# Pseudomonas putida dGMP, dTMP, dhydroxyCMP kinase (PP_1964)

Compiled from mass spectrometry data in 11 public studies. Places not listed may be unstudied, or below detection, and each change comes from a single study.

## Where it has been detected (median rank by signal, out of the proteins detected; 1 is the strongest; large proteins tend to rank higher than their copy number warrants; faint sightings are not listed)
cultured cells	rank 1300 of 2100 (10 studies, middle half 1200 to 1400)

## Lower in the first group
acetate vs glucose as carbon source [Pseudomonas putida KT2440 wild-type strain cultures]: quantified only in WT glucose (n=3)
glucose with acetate vs glucose alone [Pseudomonas putida KT2440 wild-type strain cultures]: 2.9x (n=3)
CRISPRi PP_0368+PP_0812+PP_0815+PP_2136 vs control strain [Pseudomonas putida KT2440 CRISPRi strains engineered for isoprenol production]: 1.6x (n=3)